Vitis vinifera VIT_10s0116g01660 Lactoylglutathione lyase [F6H7L5]

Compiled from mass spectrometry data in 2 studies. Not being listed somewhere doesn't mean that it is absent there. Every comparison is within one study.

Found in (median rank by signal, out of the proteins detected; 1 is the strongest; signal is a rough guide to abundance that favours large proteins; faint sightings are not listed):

* leaf (Vitis vinifera with Grapevine red blotch virus)  #610 of 3000 (1 study)
* young leaf (Vitis vinifera with Grapevine red blotch virus)  #570 of 2400 (1 study)
* young leaf  #580 of 2400 (1 study)
* leaf  #760 of 2900 (1 study)
* leaf petiole (Vitis vinifera with Grapevine red blotch virus)  #1000 of 4000 (1 study)
* berry skin (Vitis vinifera with Vitis labrusca)  #490 of 820 (1 study)
* leaf petiole  #1100 of 3900 (1 study)
* berry skin (Vitis vinifera with Vitis berlandieri with Vitis riparia)  #610 of 1000 (1 study)
* berry skin  #680 of 1000 (1 study)